== BSDC1, BSD domain containing 1, Sus scrofa ==

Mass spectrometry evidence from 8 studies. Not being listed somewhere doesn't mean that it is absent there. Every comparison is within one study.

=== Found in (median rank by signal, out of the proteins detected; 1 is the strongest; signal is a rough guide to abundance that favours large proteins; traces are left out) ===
• longissimus dorsi muscle: rank 2700 of 5100 (1 study)
• pancreas: rank 3400 of 6500 (2 studies, 3400 to 3500)
• cerebral cortex: rank 3100 of 4600 (1 study)
• pancreatic ductal organoids: rank 4300 of 8300 (1 study)
• liver: rank 3700 of 5600 (1 study)
• anterior pituitary cells: rank 4400 of 6400 (1 study)

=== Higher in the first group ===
• 6 months vs 0 months old, large-body Lijiang pigs [longissimus dorsi muscle of large-body Lijiang pigs]: 1.6× (n=3)
• 6 months vs 0 months old, small-body Lijiang pigs [longissimus dorsi muscle of small-body Lijiang pigs]: 2.1× (n=3)

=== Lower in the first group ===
• Duchenne muscular dystrophy model (DMD exon 52 deletion) vs wild type [skeletal muscle (tibialis cranialis) of 3.5-month-old pigs]: 1.5× (n=3)